RPN14 (26S proteasome regulatory subunit RPN14), Saccharomyces cerevisiae

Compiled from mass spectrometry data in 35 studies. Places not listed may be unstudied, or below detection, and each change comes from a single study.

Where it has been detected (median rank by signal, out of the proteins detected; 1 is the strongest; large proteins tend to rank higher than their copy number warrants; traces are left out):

- cultured cells; #1800 of 3800 (33 studies, middle half 1400 to 2400)

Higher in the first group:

- desiccated and rehydrated soluble fraction vs total lysate — clarified lysate of Saccharomyces cerevisiae BY4742 cells from log-phase culture — 1.5× (n=3)
- ethanol vs glucose as carbon source, wild type — Saccharomyces cerevisiae cells — 1.7× (n=4)
- prior heat shock vs no heat shock, 1 h glucose starvation — haploid Saccharomyces cerevisiae cells grown in SCD medium — 1.6× (n=4)
- prior heat shock vs no heat shock, 20 h glucose starvation — haploid Saccharomyces cerevisiae cells grown in SCD medium — 1.6× (n=4)
- prior heat shock vs no heat shock, 1 h glucose starvation with antimycin A — haploid Saccharomyces cerevisiae cells grown in SCD medium — 1.8× (n=4)